Asp-Pro

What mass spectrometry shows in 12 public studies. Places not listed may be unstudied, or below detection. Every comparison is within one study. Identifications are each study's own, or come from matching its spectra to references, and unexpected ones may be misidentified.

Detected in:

• urine (Homo sapiens); 2 studies
• larva (Danio rerio); 1 study
• cultured cells (Fusobacterium nucleatum); 1 study
• HOG cells (Homo sapiens); 1 study
• feces (Homo sapiens); 1 study
• intestinal lumen (Homo sapiens); 1 study
• stool (Homo sapiens); 1 study
• neutrophils (Homo sapiens); 1 study
• A549 cells (Homo sapiens); 1 study
• A549 cells (Homo sapiens with Rickettsia parkeri); 1 study
• cecal contents (Mus musculus); 1 study
• cecal contents (Mus musculus with Eggerthella lenta); 1 study
• large intestine contents (Mus musculus); 1 study
• large intestine contents (Mus musculus with Eggerthella lenta); 1 study
• small intestine contents (Mus musculus); 1 study
• small intestine contents (Mus musculus with Eggerthella lenta); 1 study
• adult female worms (Schistosoma mansoni); 1 study

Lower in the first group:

• magnet-purified trophozoite-stage Plasmodium falciparum 3D7-infected human red blood cells; compound 25 vs DMSO: 2.3x (n=4)